# MGAL_10B034457, ATP synthase subunit beta in Mytilus galloprovincialis

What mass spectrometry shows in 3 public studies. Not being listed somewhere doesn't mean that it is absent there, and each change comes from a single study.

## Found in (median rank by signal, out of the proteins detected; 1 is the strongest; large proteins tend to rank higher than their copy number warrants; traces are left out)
• oocytes; rank 11 of 2700 (1 study)
• gill; rank 26 of 3600 (1 study)
• hemocytes; rank 35 of 1100 (1 study)